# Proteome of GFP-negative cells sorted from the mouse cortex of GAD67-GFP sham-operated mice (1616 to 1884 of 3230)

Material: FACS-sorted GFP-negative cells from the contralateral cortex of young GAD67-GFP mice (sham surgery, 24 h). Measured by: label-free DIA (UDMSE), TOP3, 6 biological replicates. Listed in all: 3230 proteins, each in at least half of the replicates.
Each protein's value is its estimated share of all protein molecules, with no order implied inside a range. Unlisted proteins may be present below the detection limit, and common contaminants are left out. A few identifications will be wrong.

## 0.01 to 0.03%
gene,accession,protein_name
Acbd3,Q8BMP6,Golgi resident protein GCP60
Aco1,P28271,Cytoplasmic aconitate hydratase
Acox1,Q9R0H0,Peroxisomal acyl-coenzyme A oxidase 1
Acox3,Q9EPL9,Peroxisomal acyl-coenzyme A oxidase 3
Acsl1,P41216,Long-chain-fatty-acid--CoA ligase 1
Actbl2,Q8BFZ3,Beta-actin-like protein 2
Actn2,Q9JI91,Alpha-actinin-2
Adrm1,Q9JKV1,Proteasomal ubiquitin receptor ADRM1
Agps,Q8C0I1,"Alkyldihydroxyacetonephosphate synthase, peroxisomal"
Akap13,E9Q394,A-kinase anchor protein 13
Akna,Q80VW7,Microtubule organization protein AKNA
Aldh4a1,Q8CHT0,"Delta-1-pyrroline-5-carboxylate dehydrogenase, mitochondrial"
Anxa11,P97384,Annexin A11
Ap3d1,O54774,AP-3 complex subunit delta-1
Arhgap17,Q3UIA2,Rho GTPase-activating protein 17
Arhgap18,Q8K0Q5,Rho GTPase-activating protein 18
Arhgap25,Q8BYW1,Rho GTPase-activating protein 25
Arl1,P61211,ADP-ribosylation factor-like protein 1
Arpc5,Q9CPW4,Actin-related protein 2/3 complex subunit 5
Asl,Q91YI0,Argininosuccinate lyase
Atp5if1,O35143,"ATPase inhibitor, mitochondrial"
Atp6v0d1,P51863,V-type proton ATPase subunit d 1
Bacc1,Q9DCT6,BPTF-associated chromatin complex component 1
Bahcc1,Q3UHR0,BAH and coiled-coil domain-containing protein 1
Baz1a,O88379,Bromodomain adjacent to zinc finger domain protein 1A
Baz1b,Q9Z277,Tyrosine-protein kinase BAZ1B
Bcas1,Q80YN3,Breast carcinoma-amplified sequence 1 homolog
Bcas2,Q9D287,Pre-mRNA-splicing factor SPF27
Bcl9l,Q67FY2,B-cell CLL/lymphoma 9-like protein
Bpnt1,Q9Z0S1,"3'(2'),5'-bisphosphate nucleotidase 1"
Bsn,O88737,Protein bassoon
Btf3,Q64152,Transcription factor BTF3
Capns1,O88456,Calpain small subunit 1
Cdkn2aip,Q8BI72,CDKN2A-interacting protein
Cep170,Q6A065,Centrosomal protein of 170 kDa
Cfap57,Q9D180,Cilia- and flagella-associated protein 57
Cfdp1,O88271,Craniofacial development protein 1
Chd8,Q09XV5,Chromodomain-helicase-DNA-binding protein 8
Cherp,Q8CGZ0,Calcium homeostasis endoplasmic reticulum protein
Chmp1b1,Q99LU0,Charged multivesicular body protein 1B1
Ckmt1,P30275,"Creatine kinase U-type, mitochondrial"
Clpp,O88696,"ATP-dependent Clp protease proteolytic subunit, mitochondrial"
Clu,Q06890,Clusterin
Cmas,Q99KK2,N-acylneuraminate cytidylyltransferase
Cntrl,A2AL36,Centriolin
Comt,O88587,Catechol O-methyltransferase
Coro1c,Q9WUM4,Coronin-1C
Cpap,Q569L8,Centrosomal P4.1-associated protein
Cpne1,Q8C166,Copine-1
Cpne8,Q9DC53,Copine-8
Cpsf7,Q8BTV2,Cleavage and polyadenylation specificity factor subunit 7
Cpt1a,P97742,"Carnitine O-palmitoyltransferase 1, liver isoform"
Crot,Q9DC50,Peroxisomal carnitine O-octanoyltransferase
Cttn,Q60598,Src substrate cortactin
Cul2,Q9D4H8,Cullin-2
Dbt,P53395,"Lipoamide acyltransferase component of branched-chain alpha-keto acid dehydrogenase complex, mitochondrial"
Dctn4,Q8CBY8,Dynactin subunit 4
Ddx59,Q9DBN9,Probable ATP-dependent RNA helicase DDX59
Dhrs7,Q9CXR1,Dehydrogenase/reductase SDR family member 7
Dnah8,Q91XQ0,Dynein axonemal heavy chain 8
Dnai4,E9PYY5,Dynein axonemal intermediate chain 4
Dnm3,Q8BZ98,Dynamin-3
Dnpep,Q9Z2W0,Aspartyl aminopeptidase
Drg1,P32233,Developmentally-regulated GTP-binding protein 1
Eci2,Q9WUR2,Enoyl-CoA delta isomerase 2
Ehd1,Q9WVK4,EH domain-containing protein 1
Eif3f,Q9DCH4,Eukaryotic translation initiation factor 3 subunit F
Eif3h,Q91WK2,Eukaryotic translation initiation factor 3 subunit H
Eif4g1,Q6NZJ6,Eukaryotic translation initiation factor 4 gamma 1
Eif5,P59325,Eukaryotic translation initiation factor 5
Eif6,O55135,Eukaryotic translation initiation factor 6
Enoph1,Q8BGB7,Enolase-phosphatase E1
Epb41l3,Q9WV92,Band 4.1-like protein 3
Eps15,P42567,Epidermal growth factor receptor substrate 15
Erc2,Q6PH08,ERC protein 2
Esyt2,Q3TZZ7,Extended synaptotagmin-2
Fdps,Q920E5,Farnesyl pyrophosphate synthase
Fhad1,A6PWD2,Forkhead-associated domain-containing protein 1
Fkbp15,Q6P9Q6,FK506-binding protein 15
Fkbp8,O35465,Peptidyl-prolyl cis-trans isomerase FKBP8
Fmnl1,Q9JL26,Formin-like protein 1
Fnta,Q61239,Protein farnesyltransferase/geranylgeranyltransferase type-1 subunit alpha
Galnt5,Q8C102,Polypeptide N-acetylgalactosaminyltransferase 5
Gars1,Q9CZD3,Glycine--tRNA ligase
Gemin5,Q8BX17,Gem-associated protein 5
Ggct,Q9D7X8,Gamma-glutamylcyclotransferase
Gigyf2,Q6Y7W8,GRB10-interacting GYF protein 2
Glrx5,Q80Y14,"Glutaredoxin-related protein 5, mitochondrial"
Gltp,Q9JL62,Glycolipid transfer protein
Gm2a,Q60648,Ganglioside GM2 activator
Gmps,Q3THK7,GMP synthase [glutamine-hydrolyzing]
Gnai3,Q9DC51,Guanine nucleotide-binding protein G(i) subunit alpha-3
Gnat1,P20612,Guanine nucleotide-binding protein G(t) subunit alpha-1
Gorasp2,Q99JX3,Golgi reassembly-stacking protein 2
Gps1,Q99LD4,COP9 signalosome complex subunit 1
Grpel1,Q99LP6,"GrpE protein homolog 1, mitochondrial"
Gsr,P47791,"Glutathione reductase, mitochondrial"
Gyg1,Q9R062,Glycogenin-1
Hccs,P53702,Holocytochrome c-type synthase
Hdgfl2,Q3UMU9,Hepatoma-derived growth factor-related protein 2
Hmcn2,A2AJ76,Hemicentin-2
Hspa1a,Q61696,Heat shock 70 kDa protein 1A
Htt,P42859,Huntingtin
Igbp1,Q61249,Immunoglobulin-binding protein 1
Inpp5d,Q9ES52,"Phosphatidylinositol 3,4,5-trisphosphate 5-phosphatase 1"
Isoc1,Q91V64,Isochorismatase domain-containing protein 1
Jup,Q02257,Junction plakoglobin
Katnbl1,Q9CWJ3,KATNB1-like protein 1
Katnip,Q8C753,Katanin-interacting protein
Kif3c,O35066,Kinesin-like protein KIF3C
L3mbtl3,Q8BLB7,Lethal(3)malignant brain tumor-like protein 3
Lamtor3,O88653,Ragulator complex protein LAMTOR3
Lrp1,Q91ZX7,Prolow-density lipoprotein receptor-related protein 1
Lrrc9,Q8CDN9,Leucine-rich repeat-containing protein 9
Lrrk1,Q3UHC2,Leucine-rich repeat serine/threonine-protein kinase 1
Lsm14a,Q8K2F8,Protein LSM14 homolog A
Lsm3,P62311,U6 snRNA-associated Sm-like protein LSm3
Lzic,Q8K3C3,Protein LZIC
Maob,Q8BW75,Amine oxidase [flavin-containing] B
Mapre2,Q8R001,Microtubule-associated protein RP/EB family member 2
Mef2a,Q60929,Myocyte-specific enhancer factor 2A
Mga,A2AWL7,MAX gene-associated protein
Msi2,Q920Q6,RNA-binding protein Musashi homolog 2
Mtcl1,Q3UHU5,Microtubule cross-linking factor 1
Myh7,Q91Z83,Myosin-7
Myl6b,Q8CI43,Myosin light chain 6B
Myo10,F8VQB6,Unconventional myosin-X
Naa15,Q80UM3,"N-alpha-acetyltransferase 15, NatA auxiliary subunit"
Nav3,Q80TN7,Neuron navigator 3
Naxd,Q9CZ42,ATP-dependent (S)-NAD(P)H-hydrate dehydratase
Ndufa1,O35683,NADH dehydrogenase [ubiquinone] 1 alpha subcomplex subunit 1
Ndufa8,Q9DCJ5,NADH dehydrogenase [ubiquinone] 1 alpha subcomplex subunit 8
Ndufb4,Q9CQC7,NADH dehydrogenase [ubiquinone] 1 beta subcomplex subunit 4
Ndufb6,Q3UIU2,NADH dehydrogenase [ubiquinone] 1 beta subcomplex subunit 6
Ndufc2,Q9CQ54,NADH dehydrogenase [ubiquinone] 1 subunit C2
Ndufs6,P52503,"NADH dehydrogenase [ubiquinone] iron-sulfur protein 6, mitochondrial"
Nf1,Q04690,Neurofibromin
Nipsnap3b,Q9CQE1,Protein NipSnap homolog 3B
Npepl1,Q6NSR8,Probable aminopeptidase NPEPL1
Nsun2,Q1HFZ0,RNA cytosine C(5)-methyltransferase NSUN2
Nup133,Q8R0G9,Nuclear pore complex protein Nup133
Nup98,Q6PFD9,Nuclear pore complex protein Nup98-Nup96
P4ha1,Q60715,Prolyl 4-hydroxylase subunit alpha-1
Pald1,P70261,Paladin
Pcna,P17918,Proliferating cell nuclear antigen
Pcyox1,Q9CQF9,Prenylcysteine oxidase 1
Pcyt1a,P49586,Choline-phosphate cytidylyltransferase A
Pdcd11,Q6NS46,Protein RRP5 homolog
Pdcd5,P56812,Programmed cell death protein 5
Pds5a,Q6A026,Sister chromatid cohesion protein PDS5 homolog A
Pdxdc1,Q99K01,Pyridoxal-dependent decarboxylase domain-containing protein 1
Pepd,Q11136,Xaa-Pro dipeptidase
Pfas,Q5SUR0,Phosphoribosylformylglycinamidine synthase
Pgam2,O70250,Phosphoglycerate mutase 2
Pgls,Q9CQ60,6-phosphogluconolactonase
Pgp,Q8CHP8,Glycerol-3-phosphate phosphatase
Pgrmc1,O55022,Membrane-associated progesterone receptor component 1
Phpt1,Q9DAK9,14 kDa phosphohistidine phosphatase
Pikfyve,Q9Z1T6,1-phosphatidylinositol 3-phosphate 5-kinase
Pkhd1l1,Q80ZA4,Fibrocystin-L
Plcg2,Q8CIH5,"1-phosphatidylinositol 4,5-bisphosphate phosphodiesterase gamma-2"
Plekhh1,Q80TI1,Pleckstrin homology domain-containing family H member 1
Pmm2,Q9Z2M7,Phosphomannomutase 2
Polr2b,Q8CFI7,DNA-directed RNA polymerase II subunit RPB2
Ppid,Q9CR16,Peptidyl-prolyl cis-trans isomerase D
Ppp1cc,P63087,Serine/threonine-protein phosphatase PP1-gamma catalytic subunit
Ppp1r12a,Q9DBR7,Protein phosphatase 1 regulatory subunit 12A
Ppp5c,Q60676,Serine/threonine-protein phosphatase 5
Ppp6r3,Q922D4,Serine/threonine-protein phosphatase 6 regulatory subunit 3
Prdx4,O08807,Peroxiredoxin-4
Prkcb,P68404,Protein kinase C beta type
Prkdc,P97313,DNA-dependent protein kinase catalytic subunit
Prpf38a,Q4FK66,Pre-mRNA-splicing factor 38A
Prph,P15331,Peripherin
Prps2,Q9CS42,Ribose-phosphate pyrophosphokinase 2
Psmd9,Q9CR00,26S proteasome non-ATPase regulatory subunit 9
Ptgr2,Q8VDQ1,Prostaglandin reductase 2
Ptpn1,P35821,Tyrosine-protein phosphatase non-receptor type 1
Ptpn11,P35235,Tyrosine-protein phosphatase non-receptor type 11
Ptprb,B2RU80,Receptor-type tyrosine-protein phosphatase beta
Ptrh2,Q8R2Y8,"Peptidyl-tRNA hydrolase 2, mitochondrial"
Pycr2,Q922Q4,Pyrroline-5-carboxylate reductase 2
Pygm,Q9WUB3,"Glycogen phosphorylase, muscle form"
Q91V76,Q91V76,Ester hydrolase C11orf54 homolog
Qrich1,Q3UA37,Transcriptional regulator QRICH1
Rab31,Q921E2,Ras-related protein Rab-31
Rab32,Q9CZE3,Ras-related protein Rab-32
Rab3gap2,Q8BMG7,Rab3 GTPase-activating protein non-catalytic subunit
Rab3il1,Q8VDV3,Guanine nucleotide exchange factor for Rab-3A
Rab8b,P61028,Ras-related protein Rab-8B
Rae1,Q8C570,mRNA export factor
Rap2b,P61226,Ras-related protein Rap-2b
Rasip1,Q3U0S6,Ras-interacting protein 1
Raver1,Q9CW46,Ribonucleoprotein PTB-binding 1
Rbbp6,P97868,E3 ubiquitin-protein ligase RBBP6
Rbm10,Q99KG3,RNA-binding protein 10
Rlbp1,Q9Z275,Retinaldehyde-binding protein 1
Rnaset2,Q9CQ01,Ribonuclease T2
Rnmt,Q9D0L8,mRNA cap guanine-N(7) methyltransferase
Rpl38,Q9JJI8,Large ribosomal subunit protein eL38
Rprd2,Q6NXI6,Regulation of nuclear pre-mRNA domain-containing protein 2
Rps6kc1,Q8BLK9,Ribosomal protein S6 kinase delta-1
Rras2,P62071,Ras-related protein R-Ras2
Rtn3,Q9ES97,Reticulon-3
S100a11,P50543,Protein S100-A11
Sacm1l,Q9EP69,Phosphatidylinositol-3-phosphatase SAC1
Sar1b,Q9CQC9,Small COPII coat GTPase SAR1B
Sash1,P59808,SAM and SH3 domain-containing protein 1
Scaf1,Q5U4C3,"Splicing factor, arginine/serine-rich 19"
Sdf2l1,Q9ESP1,Stromal cell-derived factor 2-like protein 1
Sec62,Q8BU14,Translocation protein SEC62
Seh1l,Q8R2U0,Nucleoporin SEH1
Serpinb6,Q60854,Serpin B6
Serpinc1,P32261,Antithrombin-III
Sf3a2,Q62203,Splicing factor 3A subunit 2
Sh3bgrl,Q9JJU8,Adapter Sh3bgrl
Slc25a12,Q8BH59,"Electrogenic aspartate/glutamate antiporter SLC25A12, mitochondrial"
Slmap,Q3URD3,Sarcolemmal membrane-associated protein
Smarca4,Q3TKT4,SWI/SNF-related matrix-associated actin-dependent regulator of chromatin subfamily A member 4
Srm,Q64674,Spermidine synthase
Srp54,P14576,Signal recognition particle subunit SRP54
Stxbp3,Q60770,Syntaxin-binding protein 3
Sugt1,Q9CX34,Protein SGT1 homolog
Sumo1,P63166,Small ubiquitin-related modifier 1
Syngr1,O55100,Synaptogyrin-1
Taf1,Q80UV9,Transcription initiation factor TFIID subunit 1
Tbca,P48428,Tubulin-specific chaperone A
Tceal5,Q8CCT4,Transcription elongation factor A protein-like 5
Tep1,P97499,Telomerase protein component 1
Tex15,F8VPN2,Testis-expressed protein 15
Tgm2,P21981,Protein-glutamine gamma-glutamyltransferase 2
Thyn1,Q91YJ3,Thymocyte nuclear protein 1
Timm13,P62075,Mitochondrial import inner membrane translocase subunit Tim13
Timm50,Q9D880,Mitochondrial import inner membrane translocase subunit TIM50
Tmed4,Q8R1V4,Transmembrane emp24 domain-containing protein 4
Tmod3,Q9JHJ0,Tropomodulin-3
Tmsb10,Q6ZWY8,Thymosin beta-10
Tollip,Q9QZ06,Toll-interacting protein
Tomm40,Q9QYA2,Mitochondrial import receptor subunit TOM40 homolog
Tor1aip1,Q921T2,Torsin-1A-interacting protein 1
Tp53bp1,P70399,TP53-binding protein 1
Tpm1,P58771,Tropomyosin alpha-1 chain
Tra2a,Q6PFR5,Transformer-2 protein homolog alpha
Trmt112,Q9DCG9,Multifunctional methyltransferase subunit TRM112-like protein
Trnt1,Q8K1J6,"CCA tRNA nucleotidyltransferase 1, mitochondrial"
Tsn,Q62348,Translin
Tsnax,Q9QZE7,Translin-associated protein X
Tspan7,Q62283,Tetraspanin-7
Ttbk1,Q6PCN3,Tau-tubulin kinase 1
Tubgcp2,Q921G8,Gamma-tubulin complex component 2
Txndc12,Q9CQU0,Thioredoxin domain-containing protein 12
Txndc5,Q91W90,Thioredoxin domain-containing protein 5
Ube2k,P61087,Ubiquitin-conjugating enzyme E2 K
Ubqln2,Q9QZM0,Ubiquilin-2
Ufl1,Q8CCJ3,E3 UFM1-protein ligase 1
Upf1,Q9EPU0,Regulator of nonsense transcripts 1
Usp7,Q6A4J8,Ubiquitin carboxyl-terminal hydrolase 7
Usp9x,P70398,Ubiquitin carboxyl-terminal hydrolase 9X
Vav1,P27870,Proto-oncogene vav
Vbp1,P61759,Prefoldin subunit 3
Vps13a,Q5H8C4,Intermembrane lipid transfer protein VPS13A
Vps26b,Q8C0E2,Vacuolar protein sorting-associated protein 26B
Wdr5,P61965,WD repeat-containing protein 5
Ybx3,Q9JKB3,Y-box-binding protein 3
Ythdf3,Q8BYK6,YTH domain-containing family protein 3
Zfr,O88532,Zinc finger RNA-binding protein
Zfyve16,Q80U44,Zinc finger FYVE domain-containing protein 16
Zmat2,Q9CPW7,Zinc finger matrin-type protein 2
Znf638,Q61464,Zinc finger protein 638